**Metabolites identified in potato (Solanum tuberosum) samples by reversed-phase LC-MS/MS**

Potato samples, whose varieties and preparation are not specified, were extracted and analysed by C18 reversed-phase liquid chromatography coupled to positive-mode tandem mass spectrometry. Compounds were named by matching fragmentation spectra against reference libraries. This approach picks up only a small subset of the metabolites present and favours those that ionise well and have library spectra.

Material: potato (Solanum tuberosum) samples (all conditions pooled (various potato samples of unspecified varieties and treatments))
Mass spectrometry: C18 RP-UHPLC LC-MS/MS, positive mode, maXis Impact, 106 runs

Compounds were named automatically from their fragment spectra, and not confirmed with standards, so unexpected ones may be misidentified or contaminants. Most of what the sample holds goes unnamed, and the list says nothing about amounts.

Tryptophan: seen in 106 of 106 runs; Feruloylputrescine: seen in 99 of 106 runs; N6-Threonylcarbamoyladenosine: seen in 51 of 106 runs; Feruloyltyramine: seen in 43 of 106 runs; Methionine: seen in 36 of 106 runs; Tetrahydroharman-3-carboxylic acid: seen in 31 of 106 runs; 1-beta-D-Glucopyranosyl-tryptophan: seen in 25 of 106 runs; Dihydrokaempferol: seen in 24 of 106 runs; Afzelechin: seen in 23 of 106 runs; 1-Acetyl-beta-carboline: seen in 20 of 106 runs; Glu-Tyr: seen in 15 of 106 runs; N6-Succinyladenosine: seen in 13 of 106 runs; Pantothenic acid: seen in 10 of 106 runs; Kynurenic acid: seen in 9 of 106 runs; Asp-Phe: seen in 8 of 106 runs; Adenine: seen in 7 of 106 runs.

Feruloylputrescine and feruloyltyramine are hydroxycinnamic acid amides (phenolamides), a class well known in potato tubers and linked to defence and wound responses. Several entries derive from tryptophan, including its glucoside and the beta-carbolines tetrahydroharman-3-carboxylic acid and 1-acetyl-beta-carboline, which commonly form in stored or heat-processed foods. Dihydrokaempferol and afzelechin represent the flavonoid pathway.